== XP_020952101.1 nexilin isoform X3, Sus scrofa ==

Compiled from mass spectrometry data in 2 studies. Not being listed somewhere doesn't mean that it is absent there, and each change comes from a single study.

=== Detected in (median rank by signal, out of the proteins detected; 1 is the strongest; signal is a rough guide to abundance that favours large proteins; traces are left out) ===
skeletal muscle | rank 470 of 1400 (1 study)
skeletal muscle (upper arm) | rank 550 of 1600 (1 study)
skeletal muscle (thigh) | rank 620 of 1700 (1 study)
heart | rank 590 of 900 (1 study)